Liver microsomal proteins in late-gestation fetal versus adult Göttingen minipigs

Liver microsomes from Göttingen minipig fetuses at gestational day 108, close to term (about 112 to 115 days), were compared with those of adult males. Fetal liver is still partly a blood-forming organ, and its drug-metabolising enzymes are largely immature. The adult livers came from a separate source.

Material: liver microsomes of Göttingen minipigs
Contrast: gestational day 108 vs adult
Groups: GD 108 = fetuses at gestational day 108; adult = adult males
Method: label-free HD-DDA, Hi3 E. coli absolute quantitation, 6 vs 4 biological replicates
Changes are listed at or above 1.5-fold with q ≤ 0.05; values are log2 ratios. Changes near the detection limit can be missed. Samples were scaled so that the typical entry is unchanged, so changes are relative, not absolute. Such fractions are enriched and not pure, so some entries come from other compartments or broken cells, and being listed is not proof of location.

Of 236 proteins tested, 58 were higher and 55 lower in “GD 108” than in “adult”.

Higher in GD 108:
Small ribosomal subunit protein uS11 (RPS14) [Q29303]: +4.2, 6/6 agree; Ferritin heavy chain (FTH1) [P19130]: +3.5, 6/6 agree; Ferritin light chain (FTL) [P19133]: +3.2, 6/6 agree; Villin-1 (VIL1) [Q29261]: +2.8, 6/6 agree; T-complex protein 1 subunit gamma (CCT3) [Q29068]: +2.7, 6/6 agree; Solute carrier family 22 member 7 (SLC22A7) [Q1RPP5]: +2.5, 6/6 agree; Guanine nucleotide-binding protein G(q) subunit alpha (GNAQ) [Q2PKF4]: +2.3, 6/6 agree; Alpha-2-HS-glycoprotein (AHSG) [P29700]: +2.1, 6/6 agree; Apolipoprotein A-IV (APOA4) [O46409]: +1.9, 6/6 agree; ATPase inhibitor, mitochondrial (ATP5IF1) [Q29307]: +1.6, 6/6 agree; Integrin beta-1 (ITGB1) [Q9GLP0]: +1.5, 6/6 agree; High mobility group protein B1 (HMGB1) [P12682]: +1.5, 6/6 agree; High mobility group protein B2 (HMGB2) [P17741]: +1.4, 6/6 agree; Glycerophosphocholine cholinephosphodiesterase ENPP6 (ENPP6) [Q58D68]: +1.4, 6/6 agree; Protein S100-A12 (S100A12) [P80310]: +1.4, 6/6 agree; Mannosyl-oligosaccharide 1,2-alpha-mannosidase IA (MAN1A1) [O02773]: +1.4, 6/6 agree; Large ribosomal subunit protein uL16 (RPL10) [Q29195]: +1.3, 6/6 agree; Rho-associated protein kinase 2 (ROCK2) [M3TYT0]: +1.3, 6/6 agree; Large ribosomal subunit protein eL29 (RPL29) [Q95281]: +1.3, 6/6 agree; Eukaryotic initiation factor 4A-III (EIF4A3) [A6M931]: +1.2, 6/6 agree; Large ribosomal subunit protein eL27 (RPL27) [A1XQU5]: +1.2, 6/6 agree; Serine/arginine-rich splicing factor 2 (SRSF2) [Q06A98]: +1.1, 6/6 agree; Small ribosomal subunit protein uS3 (RPS3) [Q0Z8U2]: +1.1, 6/6 agree; Large ribosomal subunit protein eL15 (RPL15) [P79324]: +1.1, 6/6 agree; von Willebrand factor (VWF) [Q28833]: +1.1, 6/6 agree; Large ribosomal subunit protein uL18 (RPL5) [Q95276]: +1.1, 6/6 agree; Large ribosomal subunit protein uL29 (RPL35) [Q29361]: +1.1, 6/6 agree; Small ribosomal subunit protein uS9 (RPS16) [Q29201]: +1.0, 6/6 agree; Annexin A1 (ANXA1) [P19619]: +1.0, 6/6 agree.
Polypyrimidine tract-binding protein 1 (PTBP1) [Q29099]: +1.0, 6/6 agree; Large ribosomal subunit protein eL31 (RPL31) [P62901]: +1.0, 6/6 agree; Sodium/potassium-transporting ATPase subunit alpha-2 (ATP1A2) [D2WKD8]: +1.0, 6/6 agree; Alpha-1-antitrypsin (SERPINA1) [P50447]: +1.0, 6/6 agree; Small ribosomal subunit protein uS15 (RPS13) [P62279]: +1.0, 6/6 agree; Small ribosomal subunit protein eS21 (RPS21) [P63221]: +0.9, 6/6 agree; Small ribosomal subunit protein uS13 (RPS18) [P62272]: +0.9, 6/6 agree; Dolichyl-diphosphooligosaccharide--protein glycosyltransferase 48 kDa subunit (DDOST) [Q29381]: +0.9, 6/6 agree; Prelamin-A/C (LMNA) [Q3ZD69]: +0.9, 6/6 agree; Large ribosomal subunit protein P2 (RPLP2) [Q29315]: +0.9, 6/6 agree; Small ribosomal subunit protein uS10 (RPS20) [A1XQU9]: +0.9, 6/6 agree; Small ribosomal subunit protein eS19 (RPS19) [Q29308]: +0.8, 6/6 agree; Small ribosomal subunit protein eS17 (RPS17) [Q6QAP7]: +0.8, 6/6 agree; Formimidoyltransferase-cyclodeaminase (FTCD) [P53603]: +0.8, 6/6 agree; Gelsolin (GSN) [P20305]: +0.8, 6/6 agree; Moesin (MSN) [P26042]: +0.8, 6/6 agree; Platelet factor 4 (PF4) [P30034]: +0.8, 6/6 agree; Large ribosomal subunit protein uL1 (RPL10A) [P53027]: +0.8, 6/6 agree; Large ribosomal subunit protein eL32 (RPL32) [Q6QAT0]: +0.8, 6/6 agree; Large ribosomal subunit protein uL5 (RPL11) [Q29205]: +0.8, 6/6 agree; Large ribosomal subunit protein uL3 (RPL3) [Q29293]: +0.8, 6/6 agree; Serine/arginine-rich splicing factor 1 (SRSF1) [Q3YLA6]: +0.8, 6/6 agree; Large ribosomal subunit protein eL6 (RPL6) [Q2YGT9]: +0.7, 6/6 agree; Large ribosomal subunit protein eL14 (RPL14) [A1XQU3]: +0.7, 6/6 agree; Dihydrolipoyl dehydrogenase, mitochondrial (DLD) [P09623]: +0.7, 6/6 agree; Myosin light polypeptide 6 (MYL6) [P60662]: +0.7, 6/6 agree; Large ribosomal subunit protein eL42 (RPL36A) [P83884]: +0.7, 6/6 agree; Small ribosomal subunit protein uS2 (RPSA) [Q4GWZ2]: +0.7, 6/6 agree; Large ribosomal subunit protein eL21 (RPL21) [P49666]: +0.6, 6/6 agree.

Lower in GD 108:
Cytochrome P450 family 2 subfamily D polypeptide 6 (CYP2D6) [Q1HLR0]: -5.2, 6/6 agree; Cytochrome P450 CYP3A (B5LX22): -4.6, 6/6 agree; Catechol O-methyltransferase (COMT) [Q99028]: -4.6, 5/5 agree; Cytochrome P450 (CYP3A46) [A7KZR2]: -4.5, 6/6 agree; Flavin-containing monooxygenase 1 (FMO1) [P16549]: -4.2, 6/6 agree; Taurochenodeoxycholic 6 alpha-hydroxylase (CYP4A21) [Q9GJX5]: -4.2, 6/6 agree; Vitamin D(3) 25-hydroxylase (CYP2D25) [O46658]: -3.9, 6/6 agree; Cytochrome P450 subfamily IIIA polypeptide 22 isoform 1 (CYP3A22) [A0A1B2TT60]: -3.8, 6/6 agree; Cytochrome P450 2C34 (CYP2C34) [Q5S8C4]: -3.5, 6/6 agree; Microsomal glutathione S-transferase 1 (MGST1) [P79382]: -3.5, 6/6 agree; Cytochrome P450 2C33 (CYP2C33) [A0A0H4J4A5]: -3.2, 6/6 agree; Cytochrome P450, family 51, subfamily A, polypeptide 1 (CYP51A1) [D0G6S0]: -3.0, 6/6 agree; Cytochrome P450 2C49 (CYP2C49) [F1SC62]: -2.8, 6/6 agree; Liver carboxylesterase (Q29550): -2.6, 6/6 agree; Ig lambda chain C region (P01846): -2.4, 6/6 agree; Cytochrome c oxidase subunit 2 (MT-CO2) [P50667]: -2.2, 6/6 agree; Peroxiredoxin-6 (PRDX6) [Q9TSX9]: -2.1, 6/6 agree; Betaine--homocysteine S-methyltransferase 1 (BHMT) [Q95332]: -1.9, 6/6 agree; Albumin (ALB) [P08835]: -1.9, 6/6 agree; Hydroxyacyl-coenzyme A dehydrogenase, mitochondrial (HADH) [P00348]: -1.8, 6/6 agree; Cytochrome b5 (CYB5A) [P00172]: -1.8, 6/6 agree.
Arginase-1 (ARG1) [Q95JC8]: -1.7, 6/6 agree; NADPH--cytochrome P450 reductase (POR) [P04175]: -1.7, 6/6 agree; Cytochrome P450 2C33v3 (Q28974): -1.7, 6/6 agree; Aminoacylase-1 (ACY1) [P37111]: -1.6, 6/6 agree; Microsomal triglyceride transfer protein large subunit (MTTP) [Q865F1]: -1.6, 6/6 agree; NADH-cytochrome b5 reductase 3 (CYB5R3) [P83686]: -1.5, 6/6 agree; Glutathione S-transferase alpha M14 (P51781): -1.4, 6/6 agree; Fatty acid-binding protein, liver (FABP1) [P49924]: -1.3, 6/6 agree; Amine oxidase [flavin-containing] B (MAOB) [Q6PLK3]: -1.2, 6/6 agree; Cystathionine gamma-lyase (CTH) [Q19QT7]: -1.2, 6/6 agree; Hypoxanthine-guanine phosphoribosyltransferase (HPRT1) [Q45FY6]: -1.1, 6/6 agree; Membrane-associated progesterone receptor component 1 (PGRMC1) [Q95250]: -1.1, 6/6 agree; Aspartate aminotransferase, cytoplasmic (GOT1) [P00503]: -1.1, 6/6 agree; Ornithine transcarbamylase, mitochondrial (OTC) [O19072]: -1.1, 6/6 agree; Propionyl-CoA carboxylase beta chain, mitochondrial (PCCB) [P79384]: -1.1, 6/6 agree; Catalase (CAT) [O62839]: -1.1, 6/6 agree; Superoxide dismutase [Cu-Zn] (SOD1) [P04178]: -1.1, 6/6 agree; UMP-CMP kinase (CMPK1) [Q29561]: -1.1, 6/6 agree; Aldehyde dehydrogenase, mitochondrial (ALDH2) [Q2XQV4]: -1.0, 6/6 agree; Fumarate hydratase, mitochondrial (FH) [P10173]: -1.0, 6/6 agree; Epoxide hydrolase 1 (EPHX1) [P79381]: -1.0, 6/6 agree.
Triosephosphate isomerase (TPI1) [Q29371]: -0.9, 6/6 agree; Apolipoprotein E (APOE) [P18650]: -0.9, 6/6 agree; Fatty-acid amide hydrolase 1 (FAAH) [Q9TUI8]: -0.9, 6/6 agree; Cytochrome P450 (CYP1A2) [F1SJ26]: -0.8, 6/6 agree; Cytochrome P450 2E1 (CYP2E1) [F1SCT4]: -0.8, 6/6 agree; Electron transfer flavoprotein-ubiquinone oxidoreductase, mitochondrial (ETFDH) [P55931]: -0.7, 6/6 agree; Complement C3 (C3) [P01025]: -0.7, 6/6 agree; Heme-binding protein 1 (HEBP1) [Q5ISC6]: -0.6, 6/6 agree; Serotransferrin (TF) [P09571]: -0.6, 6/6 agree; Transitional endoplasmic reticulum ATPase (VCP) [P03974]: -0.6, 6/6 agree; Small ubiquitin-related modifier 2 (SUMO2) [P61958]: -0.6, 6/6 agree; Calcium load-activated calcium channel (TMCO1) [C5HGF3]: -0.6, 6/6 agree; Dihydropteridine reductase (QDPR) [Q8MJ30]: -0.6, 6/6 agree.

CYP2D6, the CYP3A forms, COMT, FMO1 and CYP4A21 are among the proteins most reduced in the fetuses. Ferritin chains, ribosomal protein uS11, villin-1 and the organic anion transporter SLC22A7 are higher. Part of the difference may reflect the different cell mix of fetal liver, which includes blood-forming cells.